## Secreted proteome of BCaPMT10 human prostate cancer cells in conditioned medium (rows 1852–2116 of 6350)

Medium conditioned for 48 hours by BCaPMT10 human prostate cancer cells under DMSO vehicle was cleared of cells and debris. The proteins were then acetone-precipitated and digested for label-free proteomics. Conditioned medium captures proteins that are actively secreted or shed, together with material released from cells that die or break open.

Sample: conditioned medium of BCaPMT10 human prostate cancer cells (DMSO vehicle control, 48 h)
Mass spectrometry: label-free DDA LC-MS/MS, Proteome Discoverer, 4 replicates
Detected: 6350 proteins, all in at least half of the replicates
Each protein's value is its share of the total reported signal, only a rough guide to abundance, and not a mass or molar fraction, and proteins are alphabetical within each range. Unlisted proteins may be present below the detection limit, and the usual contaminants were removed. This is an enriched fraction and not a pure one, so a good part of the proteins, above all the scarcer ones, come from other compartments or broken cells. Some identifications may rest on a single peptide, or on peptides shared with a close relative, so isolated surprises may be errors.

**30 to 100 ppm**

| gene | usual location |
| --- | --- |
| ABCC1 | cell membrane and basolateral cell membrane |
| ABCD3 | peroxisome |
| ACAD9 | mitochondrion |
| ACO1 | cytoplasm and cytosol |
| ADH7 | cytoplasm |
| ADRM1 | cytoplasm and nucleus |
| AGPS | peroxisome |
| AKR1A1 | cytoplasm and cytosol |
| AMHR2 | membrane |
| ANP32E | cytoplasm and nucleus |
| ARF6 | cytoplasm and cytosol |
| ARGLU1 | nucleus and chromosome |
| ARHGEF12 | cytoplasm and membrane |
| ARIH1 | cytoplasm and nucleus |
| ARPC1A | cytoplasm and cytoskeleton |
| ARPC5 | cytoplasm and cytoskeleton |
| ASS1 | cytoplasm and cytosol |
| ATP6V1H | cytoplasmic vesicle and clathrin-coated vesicle membrane |
| AXL | cell membrane |
| BAZ1A | nucleus |
| BAZ1B | nucleus |
| BMP8A | secreted |
| BPNT1 |  |
| BTF3L4 |  |
| CBX5 | nucleus and chromosome |
| CCK | secreted |
| CCNI | nucleus |
| CCS | cytoplasm |
| CD55 | cell membrane and secreted |
| CDK11A | cytoplasm and nucleus |
| CDK11B | cytoplasm and nucleus |
| CDKN2A | cytoplasm and nucleus |
| CEP250 | cytoplasm and perinuclear region |
| CFL2 | nucleus and cytoplasm |
| CHMP1A | cytoplasm and endosome membrane |
| CHST11 | Golgi |
| CLINT1 | cytoplasm and perinuclear region |
| CLPB | mitochondrion |
| CMAS | nucleus |
| COLGALT1 | endoplasmic reticulum |
| COX6C | mitochondrion |
| CPNE1 | nucleus and cytoplasm |
| CPOX | mitochondrion |
| CPSF2 | nucleus |
| CSTF2 | nucleus |
| CTCF | nucleus and nucleoplasm |
| CTNNBL1 | nucleus and cytoplasm |
| CXCL16 | cell membrane and secreted |
| CYP20A1 | membrane |
| DARS2 | mitochondrion |
| DBT | mitochondrion |
| DCBLD2 | membrane |
| DDX47 | nucleus and nucleolus |
| DFFA | cytoplasm |
| DHX30 | cytoplasm and mitochondrion |
| DIDO1 | cytoplasm and nucleus |
| DNAJA3 | mitochondrion and cytoplasm |
| DNAJB1 | cytoplasm and nucleus |
| DNAJC10 | endoplasmic reticulum |
| DNAJC13 | early endosome and early endosome membrane |
| DOCK7 | cell projection and axon |
| DRP2 | postsynaptic density and cell projection |
| DYNC1LI1 | cytoplasm and chromosome |
| DYNC1LI2 | cytoplasm and cytoskeleton |
| EFNB2 | cell membrane and cell junction |
| EIF2AK2 | cytoplasm and nucleus |
| EIF3K | nucleus and cytoplasm |
| EIF4E | cytoplasm and p-body |
| EIF4G2 |  |
| EMD | nucleus |
| EPHA6 | membrane |
| EPPK1 | cytoplasm and cytoskeleton |
| ERLIN1 | endoplasmic reticulum |
| FAH |  |
| FAHD1 | mitochondrion and cytoplasm |
| FAM124B | nucleus |
| FARSA | cytoplasm |
| FBH1 | nucleus and chromosome |
| FBLIM1 | cell junction and focal adhesion |
| FDXR | mitochondrion |
| FERMT1 | cytoplasm and cytoskeleton |
| FLI1 | nucleus |
| FRAT2 |  |
| G3BP2 | cytoplasm and stress granule |
| GALC | lysosome |
| GALK1 |  |
| GDF15 | secreted |
| GLUL | cytoplasm and cytosol |
| GNA14 |  |
| GNPNAT1 | Golgi and endosome membrane |
| HAUS4 | cytoplasm and cytoskeleton |
| HCFC1 | cytoplasm and nucleus |
| HERC1 | membrane and cytoplasm |
| HM13 | endoplasmic reticulum and membrane |
| HMOX2 | microsome membrane and endoplasmic reticulum |
| HPS6 | microsome membrane and cytoplasm |
| HTATSF1 | nucleus and chromosome |
| IDE | cytoplasm and cytosol |
| IDH3B | mitochondrion |
| IGF2BP3 | nucleus and cytoplasm |
| IGF2R | Golgi and endosome membrane |
| IKBIP | endoplasmic reticulum |
| IL13RA2 | cell membrane |
| IST1 | cytoplasmic vesicle and cytoplasm |
| IVD | mitochondrion |
| KATNAL2 | cytoplasm and cytoskeleton |
| KBTBD3 |  |
| KHDRBS3 | nucleus |
| KIF5A | cytoplasm and perinuclear region |
| LIPA | lysosome |
| LMO7 |  |
| LONP1 | mitochondrion |
| LRP1B | membrane |
| LRP2 | apical cell membrane and endosome lumen |
| LRRC8A | cell membrane and lysosome |
| MACF1 | cytoplasm and cytoskeleton |
| MAPK1 | cytoplasm and cytoskeleton |
| MAPK3 | cytoplasm and nucleus |
| MAT2B |  |
| MEMO1 |  |
| MICA | cell membrane and cytoplasm |
| MISP | cell junction and focal adhesion |
| MIX23 |  |
| MOB1A |  |
| MRPL3 | mitochondrion |
| MRPS22 | mitochondrion |
| MRPS28 | mitochondrion |
| MRPS7 | mitochondrion |
| MT1E |  |
| MTMR1 | cell membrane and cytoplasm |
| MTPN | cytoplasm and nucleus |
| MTREX | nucleus and nucleoplasm |
| MYO5A |  |
| MYO5C |  |
| MYOM2 | cytoplasm and myofibril |
| NACA4P |  |
| NAPA | cell membrane |
| NAT10 | nucleus and nucleolus |
| NDUFAF2 | mitochondrion |
| NDUFS2 | mitochondrion |
| NEB | cytoplasm and myofibril |
| NEDD8 | nucleus |
| NENF | secreted and extracellular space |
| NIT1 | mitochondrion and cytoplasm |
| NKRF | nucleus and nucleolus |
| NOL10 | nucleus and nucleolus |
| NPC1 | late endosome membrane and lysosome |
| NUFIP2 | nucleus and cytoplasm |
| NUP188 | nucleus and nuclear pore complex |
| NUP210 | nucleus and nuclear pore complex |
| OSBP | cytoplasm and cytosol |
| P3H2 | endoplasmic reticulum and sarcoplasmic reticulum |
| PAIP1 | cytoplasm |
| PALM2AKAP2 | apical cell membrane |
| PDCD10 | cytoplasm and Golgi |
| PES1 | nucleus and nucleolus |
| PFDN6 |  |
| PFKM | cytoplasm |
| PGAM5 | mitochondrion |
| PITPNB | Golgi and endoplasmic reticulum |
| PITRM1 | mitochondrion |
| PIWIL2 | cytoplasm |
| PLA2G15 | lysosome and secreted |
| PLAUR | cell membrane and cell projection |
| PLEKHH1 |  |
| PMPCB | mitochondrion |
| POMGNT1 | Golgi |
| POTEA |  |
| POTEE |  |
| PPAT |  |
| PPIC | cytoplasm |
| PPIP5K1 | cytoplasm and cytosol |
| PPP1CA | cytoplasm and nucleus |
| PRKAR2A | cytoplasm and cell membrane |
| PRPF3 | nucleus |
| PRPF40A | nucleus |
| PRSS8 | cell membrane and secreted |
| PRXL2A | cytoplasm and secreted |
| PSMD14 |  |
| PSMD8 |  |
| PTHLH | secreted and cytoplasm |
| PURB | nucleus |
| RAB25 | cell membrane and cytoplasmic vesicle |
| RAB6B | Golgi and endoplasmic reticulum |
| RAD21 | nucleus and chromosome |
| RAI1 | cytoplasm and nucleus |
| RANBP10 | cytoplasm and cytosol |
| RB1CC1 | nucleus and cytoplasm |
| RBM12 | nucleus |
| RBM3 | nucleus and cytoplasm |
| RCC1 | nucleus and chromosome |
| REEP5 | endoplasmic reticulum and sarcoplasmic reticulum membrane |
| RFC3 | nucleus |
| RNF114 | cytoplasm and nucleus |
| RNF20 | nucleus |
| RNPS1 | nucleus and cytoplasm |
| RRM2 | cytoplasm and nucleus |
| SCAMP3 | membrane |
| SCRIB | cell membrane and cell junction |
| SCRN1 | cytoplasm |
| SEC31A | cytoplasm and cytoplasmic vesicle |
| SEC62 | endoplasmic reticulum |
| SEC63 | endoplasmic reticulum |
| SEPTIN14 | cytoplasm and cytoskeleton |
| SF3A2 | nucleus |
| SH3BGRL | cytoplasm and cytosol |
| SLC10A3 | membrane |
| SLC25A6 | mitochondrion and membrane |
| SLC2A1 | cell membrane and melanosome |
| SLC38A2 | cell membrane |
| SLC38A3 | cell membrane and basolateral cell membrane |
| SLC7A7 | basolateral cell membrane |
| SLK | cytoplasm |
| SNRPB2 | nucleus |
| SNRPF | cytoplasm and cytosol |
| SNW1 | nucleus |
| SNX1 | endosome membrane and Golgi |
| SNX6 | early endosome and early endosome membrane |
| SPTBN2 | cytoplasm and cytoskeleton |
| SSR1 | endoplasmic reticulum |
| SSR3 | endoplasmic reticulum |
| ST14 | membrane |
| STAT1 | cytoplasm and nucleus |
| STX6 | Golgi and recycling endosome membrane |
| STX8 | membrane |
| SUCLG1 | mitochondrion |
| SUMF2 | endoplasmic reticulum |
| SUMO1 | nucleus and cytoplasm |
| SUPT6H | nucleus |
| SURF4 | endoplasmic reticulum and Golgi |
| TAT |  |
| TCERG1 | nucleus |
| THOP1 | cytoplasm |
| TK2 | mitochondrion |
| TOMM40 | mitochondrion |
| TOMM5 | mitochondrion |
| TOR3A | cytoplasm and endoplasmic reticulum |
| TP53BP1 | nucleus and chromosome |
| TPBG | cell membrane |
| TSPAN1 | cell membrane and lysosome |
| TTC17 | cytoplasm and cell membrane |
| TUBG1 | cytoplasm and cytoskeleton |
| TUBG2 | cytoplasm and cytoskeleton |
| UBA5 | cytoplasm and nucleus |
| UCHL3 | cytoplasm |
| UFM1 | nucleus and cytoplasm |
| UFSP2 | endoplasmic reticulum and cytoplasm |
| UNC13B | cytoplasm and membrane |
| UPB1 | cytoplasm |
| USP14 | cytoplasm and cell membrane |
| VPS26A | cytoplasm and endosome membrane |
| VPS4B | late endosome membrane |
| VRK1 | nucleus and cytoplasm |
| WDR12 | nucleus and nucleolus |
| WDR3 | nucleus and nucleolus |
| WDR44 | cytoplasm and cytosol |
| WDR5 | nucleus |
| WDR77 | nucleus and cytoplasm |
| YAP1 | cytoplasm and nucleus |
| YLPM1 | nucleus |
| ZC3H11A | nucleus |
| ZFYVE19 | cytoplasm and cytoskeleton |
| ZMPSTE24 | endoplasmic reticulum and nucleus |
| ZNF326 | nucleus |
| ZRANB2 | nucleus |